**Escherichia coli ppnN (Pyrimidine/purine nucleotide 5'-monophosphate nucleosidase)**

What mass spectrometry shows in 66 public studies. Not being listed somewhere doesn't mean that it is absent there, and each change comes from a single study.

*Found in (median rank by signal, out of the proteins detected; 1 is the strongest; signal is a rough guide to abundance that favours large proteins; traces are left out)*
cultured cells (Escherichia coli with Piromyces finnis): #340 of 1600 (1 study)
adhered cells: #310 of 1000 (1 study)
cultured cells (Escherichia coli with Escherichia virus T7): #640 of 2700 (1 study)
cultured cells: #570 of 1800 (54 studies, middle half 460 to 690)
cultured cells (Escherichia coli with Eggerthella lenta): #490 of 1300 (1 study)
cultured cells (Escherichia coli with Escherichia phage hildybeyeler): #710 of 2400 (1 study)
biofilm: #800 of 2100 (2 studies, 650 to 940)

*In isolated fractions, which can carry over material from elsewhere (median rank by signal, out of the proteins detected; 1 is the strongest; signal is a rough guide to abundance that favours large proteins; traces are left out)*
cultured cells, membrane vesicles, gradient fraction 8: #290 of 2000 (1 study)
cultured cells, membrane vesicles: #260 of 1500 (1 study)
cultured cells, membrane vesicles, gradient fraction 10: #230 of 1100 (1 study)
cultured cells, soluble high molecular weight fraction: #300 of 1800 (1 study)
cultured cells, membrane vesicles, gradient fraction 7: #360 of 2000 (1 study)
cultured cells, membrane vesicles, gradient fraction 11: #410 of 1900 (1 study)
cultured cells, insoluble fraction: #320 of 1100 (1 study)
cultured cells, membranes: #430 of 2000 (1 study)
cultured cells, membrane vesicles, gradient fraction 6: #460 of 2000 (1 study)
cultured cells, soluble fraction: #540 of 2100 (1 study)
cultured cells, protein aggregates: #630 of 2400 (1 study)
cultured cells, membrane vesicles, gradient fraction 5: #580 of 2000 (1 study)

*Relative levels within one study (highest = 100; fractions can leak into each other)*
fractions of cultured cells: membrane vesicles, gradient fraction 8 100, membrane vesicles 92, membrane vesicles, gradient fraction 7 79, membrane vesicles, gradient fraction 10 75, down to membrane vesicles, gradient fraction 3 41

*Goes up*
exponential phase vs lag phase — Escherichia coli K-12 DH5α cells grown in M9LB medium — 1.5-fold (n=3)
EPEC-1 TirAA infection (2 h) vs uninfected — human SNU-C5 colorectal cancer cells — 23-fold (n=2)

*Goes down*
norvaline added vs no addition, editing-deficient IleRS — Escherichia coli K-12 cells — 1.6-fold (n=4)
periplasmic hGH production (OmpA signal peptide) vs empty vector — Escherichia coli W3110 Δrha cells carrying a rhamnose-inducible expression vector, grown in LB — 1.6-fold (n=3)
90 min outgrowth vs stationary phase (0 min) — Escherichia coli K-12 cells growing in LB — 2.5-fold (n=2)
early stationary phase vs exponential phase — OOPS interphase (protein-RNA adducts) from UV-cross-linked Escherichia coli K-12 DH5α cells grown in M9LB medium — 1.9-fold (n=3)
corramycin (0.125x MIC) vs DMSO — Escherichia coli ATCC 25922 cells grown in LB to early stationary phase — 1.5-fold (n=4)

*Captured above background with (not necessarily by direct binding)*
phosphohistidine analog probe pull-down vs methyl control probe pull-down — photoaffinity probe streptavidin pull-downs from Escherichia coli K-12 lysate — 7.7-fold (n=3)

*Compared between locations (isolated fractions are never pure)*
Tris/Triton X-100-soluble fraction vs Tris-soluble fraction — Escherichia coli K-12 MG1655 cells grown in LB to early stationary phase — quantified only in Tris-soluble (n=3)
outer membrane vesicles vs parent whole bacteria — Escherichia coli cultured cells — 3.3-fold higher (n=3)